**Interleukin 1 receptor associated kinase 4 (IRAK4) in Chlorocebus sabaeus [A0A0D9R382]**

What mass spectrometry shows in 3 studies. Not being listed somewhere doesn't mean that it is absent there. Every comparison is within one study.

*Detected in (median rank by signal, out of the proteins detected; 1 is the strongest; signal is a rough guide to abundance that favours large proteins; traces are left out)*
• Vero E6 cells; rank 2000 of 5100 (2 studies, 1800 to 2300)
• Vero E6 cells (Chlorocebus sabaeus with Severe acute respiratory syndrome coronavirus 2); rank 2200 of 5200 (2 studies, 1900 to 2500)
• COS-7 cells; rank 4200 of 7900 (1 study)